== SAUSA300_0534 (Amidohydrolase), Staphylococcus aureus ==

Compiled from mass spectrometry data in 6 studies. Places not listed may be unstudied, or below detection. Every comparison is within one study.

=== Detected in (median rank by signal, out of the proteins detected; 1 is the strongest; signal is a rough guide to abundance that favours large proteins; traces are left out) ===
- cultured cells  #950 of 1700 (4 studies, 910 to 1100)

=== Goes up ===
- 500 µM 2,2-dipyridyl (6 h) vs untreated — Staphylococcus aureus USA300 LAC wild-type cells grown in TSB — 1.9x (n=3)
- cefazolin (16 µg/mL) vs untreated — Staphylococcus aureus USA300 JE2 cultures in BHI broth — 2x (n=3)
- growth in milk vs growth on BHI — Staphylococcus aureus JE2 (MRSA) cultures grown on agar — 2.1x (n=5)
- growth in milk vs growth on bovine serum — Staphylococcus aureus JE2 (MRSA) cultures grown on agar — 2.4x (n=5)

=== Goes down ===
- 6 µM L15 (5 h) vs DMSO — Staphylococcus aureus USA300 Lac (JE2) cells — 1.7x (n=4)
- 16 h vs 3 h of growth — cells of Staphylococcus aureus USA300 LAC grown in TSB — 1.9x (n=4)